**Mus musculus Pdlim7 – PDZ and LIM domain protein 7 [Q3TJD7] (entries 1 to 185 of 371)**

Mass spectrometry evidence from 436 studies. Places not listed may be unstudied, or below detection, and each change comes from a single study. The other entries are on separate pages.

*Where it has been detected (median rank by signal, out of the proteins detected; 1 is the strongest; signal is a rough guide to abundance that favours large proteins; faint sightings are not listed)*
podocytes: rank 120 of 7400 (1 study)
aortic root: rank 69 of 2400 (1 study)
quadriceps muscle: rank 84 of 3100 (3 studies, 56 to 190)
gastrocnemius muscle: rank 76 of 2300 (8 studies, middle half 70 to 95)
plantaris muscle: rank 35 of 300 (1 study)
thoracic aorta: rank 160 of 4400 (2 studies, 130 to 180)
aorta: rank 130 of 2800 (6 studies, 80 to 210)
superior mesenteric artery: rank 140 of 2400 (1 study)
small mesenteric artery: rank 91 of 1100 (1 study)
stomach: rank 250 of 7700 (3 studies, 230 to 250)
muscle: rank 170 of 3500 (3 studies, 140 to 250)
middle cerebral artery: rank 99 of 1100 (1 study)
tibialis anterior muscle: rank 130 of 1900 (4 studies, 78 to 200)
large intestine: rank 260 of 7300 (1 study)
triceps brachii muscle: rank 140 of 2000 (1 study)
cortical astrocytes: rank 310 of 6500 (1 study)
aortic arch: rank 170 of 1900 (2 studies, 120 to 220)
cecal submucosal edema: rank 180 of 2100 (1 study)
glomeruli: rank 400 of 9700 (1 study)
cecum: rank 270 of 4200 (1 study)
circle of Willis: rank 280 of 4000 (1 study)
kidney glomerulus: rank 430 of 8800 (1 study)
skeletal muscle: rank 270 of 3200 (17 studies, middle half 67 to 360)
colon (Mus musculus with Citrobacter rodentium): rank 370 of 4700 (1 study)
small cell lung cancer cells: rank 410 of 5700 (1 study)
skeletal muscle fibers: rank 190 of 1000 (2 studies, 180 to 200)
colon: rank 340 of 3300 (12 studies, middle half 200 to 440)
extensor digitorum longus muscle: rank 340 of 3400 (2 studies, 170 to 510)
mesangial cells: rank 350 of 3500 (1 study)
muscle-tendon junction: rank 340 of 3400 (1 study)
intestinal smooth muscle: rank 210 of 960 (1 study)
soleus muscle: rank 390 of 3300 (8 studies, middle half 340 to 710)
bEnd.3 cells: rank 500 of 5300 (2 studies, 380 to 630)
MEF cells: rank 550 of 5100 (1 study)
cardiac outflow tract: rank 620 of 6200 (1 study)
intestine: rank 640 of 6000 (4 studies, 450 to 1100)
reprogrammed hepatocytes: rank 510 of 3800 (1 study)
iKras PDAC cells: rank 610 of 5100 (1 study)
calvarial osteoblasts: rank 610 of 4800 (1 study)
mIMCD-3 cells: rank 640 of 5100 (2 studies, 430 to 840)
small intestine: rank 700 of 6000 (2 studies, 560 to 830)
tenocytes: rank 720 of 6200 (1 study)
embryonic fibroblasts: rank 670 of 4800 (26 studies, middle half 470 to 1100)
rectus femoris muscle: rank 520 of 2700 (1 study)
ileum: rank 400 of 1600 (3 studies, 400 to 2000)
pulmonary artery smooth muscle cells: rank 500 of 2200 (1 study)
E0771 cells: rank 860 of 6000 (1 study)
pericytes: rank 790 of 5000 (1 study)
spleen: rank 990 of 7500 (9 studies, middle half 900 to 1300)
jejunum: rank 850 of 5400 (3 studies, 230 to 1400)
kidney medullary cells: rank 770 of 4200 (1 study)
ileum (Mus musculus with Schistosoma mansoni): rank 400 of 1100 (1 study)
cardiac endothelial cells: rank 570 of 2100 (1 study)
LM3 cells: rank 940 of 5800 (1 study)
renal proximal tubule cells: rank 580 of 2000 (1 study)
skin: rank 960 of 5400 (2 studies, 940 to 980)
glomerulus: rank 840 of 4200 (5 studies, 410 to 1800)
liver sinusoidal endothelial cells: rank 1100 of 6500 (1 study)
C2C12 cells: rank 1100 of 6100 (2 studies, 740 to 1400)
CLU177 cells: rank 890 of 4100 (1 study)
lung fibroblasts: rank 1200 of 7100 (1 study)
skin fibroblasts: rank 1000 of 5400 (1 study)
prostate: rank 800 of 3100 (2 studies, 750 to 850)
fibroblasts: rank 1200 of 6400 (2 studies, 570 to 1800)
ovary: rank 1200 of 6900 (2 studies, 1200 to 1300)
diaphragm: rank 1200 of 6100 (1 study)
lymph node fibroblastic reticular cells: rank 800 of 2800 (1 study)
subcutaneous adipose tissue: rank 1200 of 6200 (2 studies, 350 to 2100)
gonadal adipose tissue: rank 1300 of 6400 (1 study)
sciatic nerve: rank 1300 of 6700 (4 studies, 1000 to 1500)
intestinal crypts: rank 1000 of 3800 (2 studies, 250 to 1800)
subcutaneous white adipose tissue: rank 1300 of 6100 (3 studies, 960 to 2100)
distal colon: rank 1300 of 6000 (1 study)
hepatoma cells: rank 1600 of 8600 (1 study)
NCU10K cells: rank 1100 of 3600 (1 study)
C2C12 myotubes: rank 1100 of 3700 (4 studies, 580 to 1700)
granulosa cells: rank 1000 of 3200 (1 study)
LLC cells: rank 1400 of 5500 (1 study)
AML12 cells: rank 1200 of 4100 (3 studies, 610 to 1200)
lung: rank 1400 of 5800 (17 studies, middle half 1400 to 1800)
primary myoblasts: rank 1400 of 5000 (2 studies, 1200 to 1600)
muscle stem cells: rank 1500 of 5900 (2 studies, 1400 to 1600)
tendon: rank 1100 of 3000 (2 studies, 860 to 1300)
visceral adipose tissue: rank 1600 of 6300 (2 studies, 570 to 2600)
MutuDC cells: rank 1600 of 6400 (1 study)
brain endothelial cells: rank 1400 of 4900 (4 studies, 1300 to 1700)
KP-1 cells: rank 1300 of 3600 (1 study)
bone marrow: rank 1900 of 7600 (2 studies)
mammary tumor cells: rank 1100 of 2800 (2 studies, 730 to 1500)
cultured microglia: rank 1800 of 7000 (1 study)
lung neutrophils: rank 1400 of 4000 (2 studies)
femur: rank 1400 of 3700 (2 studies, 580 to 2200)
paw skin: rank 1900 of 6900 (2 studies, 1700 to 2100)
GT1-7 cells: rank 1400 of 3700 (1 study)
head: rank 1800 of 5800 (1 study)
synovial fluid cells: rank 1300 of 3100 (1 study)
flexor digitorum brevis muscle: rank 950 of 1700 (1 study)
TtT/GF cells: rank 1000 of 2000 (1 study)
epididymal white adipose tissue: rank 1700 of 5500 (4 studies, 1100 to 2200)
Neuro-2a cells: rank 2000 of 6900 (3 studies, 1800 to 2100)
proximal colon: rank 1800 of 5900 (1 study)
Pfa1 embryonic fibroblasts: rank 1000 of 1900 (1 study)
pelvis: rank 1900 of 6100 (1 study)
cancer-associated fibroblasts: rank 1800 of 5500 (1 study)
glomerular endothelial cells: rank 1500 of 4000 (1 study)
cortical thymic epithelial cells: rank 1300 of 2900 (1 study)
forebrain: rank 2100 of 7600 (1 study)
somites: rank 2100 of 7500 (1 study)
mast cells: rank 2000 of 6600 (1 study)
brown adipose tissue: rank 1900 of 5300 (6 studies, 850 to 3100)
NSC-34 cells: rank 2100 of 6300 (1 study)
hepatocytes: rank 2200 of 7100 (2 studies, 1500 to 2900)
anterior presomitic mesoderm: rank 2300 of 7500 (1 study)
Pfa1 cells: rank 1700 of 4100 (1 study)
lung tumor-derived cells: rank 1100 of 1800 (1 study)
MPC3 cells: rank 1300 of 2500 (1 study)
muscle satellite cells: rank 1400 of 2700 (1 study)
neuroblastoma tumor: rank 2500 of 8200 (2 studies, 1400 to 3500)
posterior presomitic mesoderm: rank 2400 of 7400 (1 study)
lung adenocarcinoma cells: rank 2100 of 5500 (1 study)
sublingual gland: rank 1800 of 3900 (1 study)
heart left ventricle: rank 1700 of 3700 (2 studies, 1500 to 1900)
forearm bone: rank 2300 of 6400 (1 study)
pancreatic ductal adenocarcinoma xenograft (Homo sapiens with Mus musculus): rank 1500 of 2800 (1 study)
NIH-3T3 cells: rank 2000 of 4900 (7 studies, 940 to 2500)
astrocytes: rank 2400 of 6400 (2 studies, 930 to 3800)
KPK cells: rank 1800 of 3700 (1 study)
pancreatic cancer organoids: rank 2100 of 5100 (1 study)
blood basophils: rank 1800 of 3700 (1 study)
pancreatic cancer cells: rank 2500 of 7100 (1 study)
Hepa 1-6 cells: rank 2400 of 6100 (2 studies, 2300 to 2400)
MH22a cells: rank 2400 of 6300 (1 study)
full-grown oocytes: rank 1900 of 3800 (2 studies, 1700 to 2100)
kidney abscess (Mus musculus with Staphylococcus aureus): rank 1400 of 2100 (1 study)
gastric epithelial cells: rank 2100 of 4400 (1 study)
bone marrow neutrophils: rank 2000 of 4000 (3 studies, 1100 to 2400)
heart: rank 2100 of 4500 (20 studies, middle half 1700 to 2300)
spinal cord macrophages: rank 2900 of 8400 (1 study)
B16 cells: rank 2400 of 5600 (1 study)
left ventricle: rank 2300 of 5000 (2 studies, 1700 to 2800)
CGR8 cells: rank 2500 of 6000 (1 study)
nucleus pulposus: rank 2100 of 4300 (1 study)
B16-F10 cells: rank 2800 of 7400 (1 study)
gonadal white adipocytes: rank 2900 of 7600 (1 study)
Hoxb8-derived neutrophils: rank 2100 of 3900 (1 study)
adipose tissue: rank 2700 of 6500 (1 study)
MIN6 cells: rank 3100 of 8300 (1 study)
intestinal organoids: rank 2300 of 4600 (1 study)
blood myeloid cells: rank 2600 of 6000 (1 study)
spermatogonia: rank 2600 of 5900 (2 studies, 1800 to 3400)
embryonic stem cells: rank 2500 of 5200 (17 studies, middle half 2200 to 2800)
ML-1 cells: rank 2900 of 7000 (1 study)
late 2-cell embryo: rank 2500 of 5200 (2 studies, 2000 to 3000)
immortalized bone marrow-derived macrophages: rank 2500 of 5100 (1 study)
bone marrow-derived macrophages: rank 2800 of 6300 (5 studies, 2200 to 4000)
alveolar type 2 cells: rank 2200 of 3700 (1 study)
embryo: rank 2600 of 5400 (2 studies, 2300 to 2900)
late 1-cell embryo: rank 2700 of 5200 (2 studies, 2500 to 2900)
kidney: rank 2900 of 5900 (15 studies, middle half 2400 to 3000)
forepaw: rank 2200 of 3500 (1 study)
submandibular gland: rank 2400 of 3900 (1 study)
primary hepatocytes: rank 2700 of 4900 (2 studies, 2200 to 3200)
neural stem cells: rank 3000 of 6000 (2 studies, 1500 to 4500)
blastocyst: rank 2600 of 4400 (3 studies, 930 to 3600)
J774A.1 cells: rank 3000 of 5900 (1 study)
mini-oocytes: rank 3000 of 6000 (1 study)
Ba/F3 cells: rank 2700 of 4900 (1 study)
pancreatic islets: rank 3300 of 7000 (2 studies, 2500 to 4100)
embryo head: rank 3400 of 7400 (1 study)
MII oocytes: rank 2900 of 5200 (2 studies, 2700 to 3100)
liver endothelial cells: rank 2500 of 4100 (1 study)
induced regulatory T cells: rank 2400 of 3800 (1 study)
gastruloids: rank 2800 of 5000 (1 study)
thymus: rank 3600 of 7900 (2 studies)
intestinal epithelial cells: rank 3500 of 7300 (1 study)
lung tumor: rank 3100 of 5500 (1 study)
mammary xenograft tumor (Homo sapiens with Mus musculus): rank 3800 of 8100 (1 study)
oocytes: rank 2500 of 3700 (3 studies, 2100 to 3100)
BV-2 cells: rank 3300 of 6200 (3 studies, 3200 to 4200)
testis: rank 3700 of 7800 (4 studies, 2700 to 4300)
cardiomyocytes: rank 3100 of 5500 (1 study)
midbrain: rank 3000 of 5100 (1 study)
colon epithelium (Mus musculus with Citrobacter rodentium): rank 3400 of 6300 (1 study)
alveolar macrophages: rank 2800 of 4000 (1 study)
Hoxb8 progenitor cells: rank 3100 of 4800 (1 study)